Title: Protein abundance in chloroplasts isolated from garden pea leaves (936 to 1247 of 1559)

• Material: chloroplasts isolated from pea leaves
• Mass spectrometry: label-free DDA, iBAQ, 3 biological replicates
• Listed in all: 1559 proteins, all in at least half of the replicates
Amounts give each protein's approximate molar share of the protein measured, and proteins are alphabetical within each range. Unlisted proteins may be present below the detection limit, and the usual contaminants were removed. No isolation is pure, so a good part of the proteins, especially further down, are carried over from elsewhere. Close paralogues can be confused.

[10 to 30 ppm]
gene	protein name
agpS2	Glucose-1-phosphate adenylyltransferase
coxVb	Cytochrome c oxidase subunit 5b-2
KIW84_010008	Uncharacterized protein
KIW84_010029	GST N-terminal domain-containing protein
KIW84_010327	Succinate-semialdehyde dehydrogenase
KIW84_010452	Uncharacterized protein
KIW84_010696	cysteine dioxygenase
KIW84_010981	CRM domain-containing protein
KIW84_010992	NADH dehydrogenase [ubiquinone] 1 beta subcomplex subunit 10-B
KIW84_011340	DNA repair RAD52-like protein 2, chloroplastic
KIW84_011478	Formate dehydrogenase, mitochondrial
KIW84_011709	Chlororespiratory reduction 7
KIW84_011778	T4P13.26 protein
KIW84_011869	Starch synthase catalytic domain-containing protein
KIW84_012016	NADH dehydrogenase [ubiquinone] flavoprotein 2, mitochondrial
KIW84_012118	Elongation factor 1-alpha
KIW84_012175	Cytochrome c domain-containing protein
KIW84_012257	Mitochondrial import receptor subunit tom20
KIW84_012469	histidinol-phosphate transaminase
KIW84_012589	5-formyltetrahydrofolate cyclo-ligase-like protein COG0212
KIW84_012741	Ubiquitin thioesterase OTU
KIW84_013593	Citrate synthase
KIW84_013636	S-adenosyl-L-methionine-dependent methyltransferases superfamily protein
KIW84_013641	Canalicular multispecific organic anion transporter 1
KIW84_013864	Lycopene epsilon cyclase
KIW84_014159	ATP-dependent zinc metalloprotease FTSH 2
KIW84_014242	mTERF protein
KIW84_014704	Uncharacterized protein
KIW84_014854	Chaperonin-like RBCX protein 1
KIW84_014884	5-adenylylsulfate reductase 3
KIW84_014894	starch synthase
KIW84_015047	NAD(P)-binding domain-containing protein
KIW84_015113	Protease Do-like 5
KIW84_015306	LPPG:FO 2-phospho-L-lactate transferase CofD/UPF0052
KIW84_015362	1-(5-phosphoribosyl)-5-[(5-phosphoribosylamino)methylideneamino] imidazole-4-carboxamide isomerase, chloroplastic
KIW84_015578	Multiple organellar RNA editing factor 9
KIW84_020171	Red chlorophyll catabolite reductase
KIW84_020182	16S rRNA (cytosine(967)-C(5))-methyltransferase
KIW84_020188	Protein TIC 20
KIW84_020321	dihydrolipoyllysine-residue succinyltransferase
KIW84_020424	Peroxisomal and mitochondrial division factor 2-like
KIW84_020438	Uncharacterized protein
KIW84_020685	Variant 2
KIW84_020886	Uncharacterized protein
KIW84_021018	Lipoyl-binding domain-containing protein
KIW84_021583	ABC transporter B member 25, variant 2
KIW84_021700	Protein Ycf2
KIW84_022485	Serine aminopeptidase S33 domain-containing protein
KIW84_022600	DNL-type domain-containing protein
KIW84_022914	SLH domain-containing protein
KIW84_022919	P-loop containing nucleoside triphosphate hydrolases superfamily protein
KIW84_023422	Variant 3
KIW84_023542	Uncharacterized protein
KIW84_023603	YdbS-like PH domain-containing protein
KIW84_023641	2-oxoadipate dioxygenase/decarboxylase
KIW84_023729	Plastid division regulator MinE
KIW84_023745	Hemimethylated DNA-binding domain-containing protein
KIW84_023866	Cytochrome b5 heme-binding domain-containing protein
KIW84_023907	Uncharacterized protein
KIW84_023946	Mitochondrial carnitine/acylcarnitine carrier-like protein
KIW84_024099	DUF1995 domain-containing protein
KIW84_024406	Vitamin K epoxide reductase domain-containing protein
KIW84_024411	Ankyrin repeat domain-containing protein, chloroplastic
KIW84_024584	Gamma carbonic anhydrase 1
KIW84_024655	Protein phosphatase
KIW84_024977	RNA-binding protein that suppresses calcineurin deletion Rnc1
KIW84_025012	Voltage-dependent anion-selective channel protein 2
KIW84_025094	Pyruvate kinase
KIW84_025105	Allyl alcohol dehydrogenase-like protein
KIW84_025148	FAD-binding domain-containing protein
KIW84_025358	Phosphoglycerate mutase-like protein AT74H
KIW84_030066	Pyruvate dehydrogenase E1 component subunit alpha
KIW84_030372	ribose-5-phosphate isomerase
KIW84_030387	Protein Mpv17
KIW84_030417	Serine aminopeptidase S33 domain-containing protein
KIW84_030576	adenylate kinase
KIW84_030686	Glucose-6-phosphate 1-dehydrogenase
KIW84_030878	NifU-like protein 1
KIW84_031067	indole-3-pyruvate monooxygenase
KIW84_031328	Heme-binding-like protein At3g10130, chloroplastic
KIW84_031335	Cell division protein FtsZ 2-1
KIW84_031560	tryptophan synthase
KIW84_031725	Uncharacterized protein
KIW84_032114	Phosphoribulokinase/uridine kinase domain-containing protein
KIW84_032255	Elongation factor Tu
KIW84_032378	Uncharacterized protein
KIW84_032561	GTP-binding protein BRASSINAZOLE INSENSITIVE PALE GREEN 2
KIW84_032618	lycopene beta-cyclase
KIW84_032921	Zinc metalloprotease egy1
KIW84_033120	quinol--cytochrome-c reductase
KIW84_033164	DNA-directed RNA polymerase
KIW84_033190	AB hydrolase-1 domain-containing protein
KIW84_033341	Rhodanese-like domain-containing protein 4A, chloroplastic
KIW84_033398	Peptide chain release factor PrfB1
KIW84_033446	Monothiol glutaredoxin-S14
KIW84_033490	AB hydrolase-1 domain-containing protein
KIW84_033587	Cysteine synthase
KIW84_033594	HAD-like domain-containing protein
KIW84_034204	Envelope ADP,ATP carrier protein, chloroplastic
KIW84_034770	Ferredoxin
KIW84_035062	Phosphoglucan phosphatase lsf1
KIW84_035142	Succinate dehydrogenase [ubiquinone] iron-sulfur subunit, mitochondrial
KIW84_035182	Methyltransferase type 11 domain-containing protein
KIW84_035469	ABC transporter I member 11
KIW84_036054	tRNA/rRNA methyltransferase SpoU type domain-containing protein
KIW84_036093	alpha-amylase
KIW84_036278	peptidylprolyl isomerase
KIW84_040091	Variant 2
KIW84_040119	Uncharacterized protein
KIW84_040217	RNA helicase
KIW84_040250	Omega-6 fatty acid desaturase
KIW84_040616	threonine synthase
KIW84_040681	beta-ketoacyl-[acyl-carrier-protein] synthase I
KIW84_040774	Pentatricopeptide repeat-containing protein At3g06430, chloroplastic
KIW84_041027	diaminohydroxyphosphoribosylaminopyrimidine deaminase
KIW84_041071	Pyruvate, phosphate dikinase
KIW84_041359	NADH-cytochrome b5 reductase
KIW84_041558	Uncharacterized protein
KIW84_041825	Phosphoglycerate mutase family protein
KIW84_042147	Superoxide dismutase copper chaperone
KIW84_042401	Smr domain-containing protein
KIW84_042484	Thioredoxin-like protein AAED1, chloroplastic
KIW84_043125	DUF1990 domain-containing protein
KIW84_043313	Uncharacterized protein
KIW84_043787	DEAD-box ATP-dependent RNA helicase 22
KIW84_043901	alpha-amylase
KIW84_044194	ATP synthase subunit alpha
KIW84_044215	Peptide-methionine (R)-S-oxide reductase
KIW84_044259	DNA-directed RNA polymerase
KIW84_044381	PUA domain-containing protein
KIW84_044824	NADH dehydrogenase [ubiquinone] 1 alpha subcomplex subunit 6
KIW84_044875	Uridine 5-monophosphate synthase
KIW84_044906	DNA-directed RNA polymerase subunit
KIW84_045097	Protein-ribulosamine 3-kinase, chloroplastic
KIW84_045151	RAP domain-containing protein
KIW84_045392	Uncharacterized protein
KIW84_045404	serine O-acetyltransferase
KIW84_045576	Starch synthase, chloroplastic/amyloplastic
KIW84_045811	Acetyltransferase component of pyruvate dehydrogenase complex
KIW84_045861	Metallo-beta-lactamase domain-containing protein
KIW84_046175	4Fe-4S ferredoxin-type domain-containing protein
KIW84_046189	AB hydrolase-1 domain-containing protein
KIW84_046211	NADH dehydrogenase [ubiquinone] 1 alpha subcomplex subunit 12
KIW84_046229	ribose-phosphate diphosphokinase
KIW84_046252	Protein TRIGALACTOSYLDIACYLGLYCEROL 4, chloroplastic
KIW84_046320	Uncharacterized protein
KIW84_050111	NADH dehydrogenase [ubiquinone] 1 beta subcomplex subunit 9
KIW84_050139	Dehydrin
KIW84_050524	Glucose-1-phosphate adenylyltransferase
KIW84_050530	Gamma carbonic anhydrase 2
KIW84_050719	Transcriptional regulatory protein At2g25830
KIW84_050866	Putative gamma-glutamylcyclotransferase
KIW84_051471	Thioredoxin domain-containing protein
KIW84_051512	Uroporphyrinogen-III synthase
KIW84_051568	Protein CutA, chloroplastic
KIW84_051671	Isoamylase 3
KIW84_051717	Thylakoid lumenal 17.9 kDa protein, chloroplastic
KIW84_051984	Inactive ATP-dependent zinc metalloprotease FTSHI 4
KIW84_052087	ABC transporter F member 5
KIW84_052129	Phosphoglucan phosphatase lsf2
KIW84_052192	AB hydrolase-1 domain-containing protein
KIW84_052299	Pyridoxine 4-dehydrogenase
KIW84_052382	Pentatricopeptide repeat-containing protein
KIW84_052808	ALBINO3-like protein 1
KIW84_052877	Small ribosomal subunit biogenesis GTPase RsgA 1, mitochondrial
KIW84_052904	Transmembrane protein
KIW84_052911	NnrU domain-containing protein
KIW84_052947	Homoserine dehydrogenase
KIW84_053025	NAD(P)H-quinone oxidoreductase subunit U, chloroplastic
KIW84_053069	Protein ACTIVITY OF BC1 COMPLEX KINASE 7
KIW84_053313	NADH-ubiquinone reductase complex 1 MLRQ subunit
KIW84_053349	Protein EXECUTER 2, chloroplastic
KIW84_053385	DNA topoisomerase 2-associated protein pat1
KIW84_053522	NADH dehydrogenase [ubiquinone] iron-sulfur protein 1, mitochondrial
KIW84_053777	phosphoribosylanthranilate isomerase
KIW84_053867	Uncharacterized protein
KIW84_054141	PsbQ-like protein 3, chloroplastic
KIW84_054567	Phosphomethylpyrimidine synthase, chloroplastic
KIW84_054628	Uncharacterized protein
KIW84_054804	ATP synthase protein MI25
KIW84_054889	Uncharacterized protein
KIW84_054941	ATP synthase gamma chain, chloroplastic
KIW84_055380	NADP-dependent oxidoreductase domain-containing protein
KIW84_055730	tRNA/rRNA methyltransferase SpoU type domain-containing protein
KIW84_056041	Protein LHCP TRANSLOCATION DEFECT
KIW84_056457	Trigger factor ribosome-binding bacterial domain-containing protein
KIW84_056790	AtTam37 zinc finger domain-containing protein
KIW84_056792	Class II aldolase/adducin N-terminal domain-containing protein
KIW84_056800	RNA-binding S4 domain-containing protein
KIW84_056945	tRNA (guanine(37)-N1)-methyltransferase
KIW84_057013	DUF1995 domain-containing protein
KIW84_057159	Protein TIC 100
KIW84_057532	Uncharacterized protein
KIW84_058077	RNase III domain-containing protein
KIW84_058112	TRAM domain-containing protein
KIW84_058165	Inactive ATP-dependent zinc metalloprotease FTSHI 2
KIW84_058251	NADH dehydrogenase [ubiquinone] 1 alpha subcomplex subunit 5, mitochondrial
KIW84_060012	12-oxophytodienoate reductase 1
KIW84_060101	Protein SPA, chloroplastic
KIW84_060152	GTP-binding protein OBGC2
KIW84_060161	Hflx-type G domain-containing protein
KIW84_060302	Inactive heme oxygenase 2
KIW84_060512	Uncharacterized protein
KIW84_060653	Uncharacterized protein
KIW84_060695	monogalactosyldiacylglycerol synthase
KIW84_061046	glutamate synthase (NADH)
KIW84_061143	NADH dehydrogenase [ubiquinone] flavoprotein 1, mitochondrial
KIW84_061147	NAD kinase 2
KIW84_061171	Rieske domain-containing protein
KIW84_061244	NAD(P)H dehydrogenase subunit CRR3, chloroplastic
KIW84_061245	Uncharacterized protein
KIW84_061560	Carbohydrate kinase PfkB domain-containing protein
KIW84_061605	Uncharacterized protein
KIW84_061748	GST C-terminal domain-containing protein
KIW84_061836	Uncharacterized protein
KIW84_061882	Glutathione S-transferase L3
KIW84_061951	cysteine-S-conjugate beta-lyase
KIW84_062167	peptidylprolyl isomerase
KIW84_062264	LETM1-like protein
KIW84_062847	Adenylosuccinate lyase
KIW84_062931	Sodium/metabolite cotransporter bass4
KIW84_063215	Oxidoreductase/transition metal ion-binding protein
KIW84_063288	Uncharacterized protein
KIW84_063868	Uncharacterized protein
KIW84_063900	Inactive ATP-dependent zinc metalloprotease FTSHI 5
KIW84_063914	phosphoribosylaminoimidazole carboxylase
KIW84_064000	Acyl carrier protein
KIW84_064008	Uncharacterized protein
KIW84_064069	PsbP domain-containing protein 7
KIW84_064132	Lon protease homolog, mitochondrial
KIW84_064685	Pullulanase 1
KIW84_064719	Plastid envelope DNA binding protein
KIW84_064832	aspartyl aminopeptidase
KIW84_065364	tripeptidyl-peptidase II
KIW84_065541	Uncharacterized protein
KIW84_065625	Uncharacterized protein
KIW84_065888	Protein TIC 21
KIW84_065945	Variant 4, ABC transporter G member 7
KIW84_065969	Sec-independent protein translocase protein TATC, chloroplastic
KIW84_066201	Ferredoxin
KIW84_066224	Mitochondrial pyruvate carrier
KIW84_066230	NADH dehydrogenase [ubiquinone] 1 beta subcomplex subunit 7
KIW84_066301	anthranilate synthase
KIW84_066459	Glutathione S-transferase L3, variant 2
KIW84_070011	Tryptophan synthase beta chain-like PALP domain-containing protein
KIW84_070030	MAR-binding filament-like protein 1-1
KIW84_070198	Uncharacterized protein
KIW84_070319	Aminoacyl-transfer RNA synthetases class-II family profile domain-containing protein
KIW84_070375	3-hydroxyisobutyryl-CoA hydrolase
KIW84_070407	signal peptidase I
KIW84_070535	Complex III subunit II
KIW84_070709	Inactive ATP-dependent zinc metalloprotease FTSHI 1
KIW84_070720	Pentatricopeptide repeat-containing protein
KIW84_070940	S1 motif domain-containing protein
KIW84_071082	Ferrochelatase
KIW84_071086	Enoyl reductase (ER) domain-containing protein
KIW84_071226	Aldehyde dehydrogenase
KIW84_071231	Uncharacterized protein
KIW84_071247	phosphoribosylformylglycinamidine cyclo-ligase
KIW84_071288	UMP kinase
KIW84_071370	FeS cluster biogenesis domain-containing protein
KIW84_071498	Transmembrane protein
KIW84_071604	Aminomethyltransferase folate-binding domain-containing protein
KIW84_071846	Rieske domain-containing protein
KIW84_071927	Protein TIC 22-like, chloroplastic
KIW84_072078	Dipeptide epimerase
KIW84_072230	NAD(P)-binding domain-containing protein
KIW84_072283	aspartate carbamoyltransferase
KIW84_072668	methylmalonate-semialdehyde dehydrogenase (CoA acylating)
KIW84_072687	K(+) efflux antiporter 3
KIW84_072694	NADP-dependent oxidoreductase domain-containing protein
KIW84_073122	5-3 exonuclease domain-containing protein
KIW84_073214	Protein DJ-1 C
KIW84_073347	Chaperonin 60 subunit alpha 2, chloroplastic
KIW84_073427	NusB/RsmB/TIM44 domain-containing protein
KIW84_073448	AB hydrolase-1 domain-containing protein
KIW84_073633	Uncharacterized protein
KIW84_073667	ATP synthase protein I-related protein
KIW84_073797	dihydroorotase
KIW84_073920	L-ascorbate peroxidase
KIW84_073976	Uncharacterized protein
KIW84_074036	ATP-dependent Clp protease proteolytic subunit
KIW84_074081	DNA-directed RNA polymerase
KIW84_074136	PROP1-like PPR domain-containing protein
KIW84_074208	CRM domain-containing protein
KIW84_074212	D-ribulose kinase
KIW84_074231	Uncharacterized protein
KIW84_074404	F1F0-ATPase inhibitor protein
KIW84_074488	2-carboxy-D-arabinitol-1-phosphatase
KIW84_074612	Lactoylglutathione lyase
KIW84_074641	DUF7895 domain-containing protein
KIW84_074705	N-acetyltransferase domain-containing protein
KIW84_074711	Uncharacterized protein
KIW84_074752	Uncharacterized protein
KIW84_075003	Maltose excess protein 1
KIW84_075410	Aconitate hydratase
KIW84_075552	NAD(P)H-quinone oxidoreductase subunit 5, chloroplastic
KIW84_075686	Major facilitator superfamily (MFS) profile domain-containing protein
KIW84_075731	GTPase Der
KIW84_075918	Mitochondrial import inner membrane translocase subunit
KIW84_076065	L-ascorbate peroxidase
KIW84_076259	Enoyl reductase (ER) domain-containing protein
KIW84_076353	YqgF/RNase H-like domain-containing protein
KIW84_076535	Ribonucleotide-diphosphate reductase subunit rnr1
KIW84_076569	Ribulose bisphosphate carboxylase/oxygenase activase, chloroplastic
KIW84_076570	Metal-dependent protein hydrolase
KIW84_076627	NusG-like N-terminal domain-containing protein
KIW84_076863	Plastid-lipid-associated protein 10
KIW84_076910	Uncharacterized protein
MENG	2-phytyl-1,4-beta-naphthoquinone methyltransferase, chloroplastic
PFK	ATP-dependent 6-phosphofructokinase
prx	Glutaredoxin-dependent peroxiredoxin